6-Hydroxyindole sulfate

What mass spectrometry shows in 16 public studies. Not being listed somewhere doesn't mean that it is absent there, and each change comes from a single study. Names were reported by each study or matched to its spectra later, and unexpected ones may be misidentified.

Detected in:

* blood plasma (Homo sapiens) — 9 studies
* blood serum (Homo sapiens) — 2 studies
* urine (Homo sapiens) — 2 studies
* blood plasma (Mus musculus) — 2 studies
* blood serum (Mus musculus) — 2 studies
* blood serum (Homo sapiens with Plasmodium falciparum) — 1 study
* blood plasma (Mus musculus with Plasmodium chabaudi) — 1 study
* blood plasma (Rattus norvegicus) — 1 study